## XP_001924480.2 – proteasome subunit beta type-5, Sus scrofa

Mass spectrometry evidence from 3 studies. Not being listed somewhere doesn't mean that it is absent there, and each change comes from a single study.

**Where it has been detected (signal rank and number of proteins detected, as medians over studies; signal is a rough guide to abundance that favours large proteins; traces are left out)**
muscle satellite cells	#590 of 2700 (1 study)
heart	#500 of 1700 (1 study)
skeletal muscle	#900 of 1800 (2 studies, 650 to 1100)
skeletal muscle (thigh)	#1000 of 1700 (1 study)
skeletal muscle (upper arm)	#1000 of 1600 (1 study)